## rppH RNA pyrophosphohydrolase, Helicobacter pylori

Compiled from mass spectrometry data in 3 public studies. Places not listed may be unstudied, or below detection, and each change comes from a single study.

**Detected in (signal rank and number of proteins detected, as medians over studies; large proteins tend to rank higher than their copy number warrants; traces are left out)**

* cultured cells; rank 890 of 1900 (2 studies, 760 to 1000)

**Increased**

* trypsin shaving vs no trypsin, 20 min, unfixed cells, in shaving supernatant of live Helicobacter pylori strain J99 cells: 2.6x (n=4)
* trypsin shaving vs no trypsin, 30 min, unfixed cells, in shaving supernatant of live Helicobacter pylori strain J99 cells: 3.4x (n=4)

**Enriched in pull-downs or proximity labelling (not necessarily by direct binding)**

* Metro-P1 probe pull-down vs DMSO, in avidin pull-downs of probe-labelled Helicobacter pylori 26695 cells: quantified only in Metro-P1 (n=3)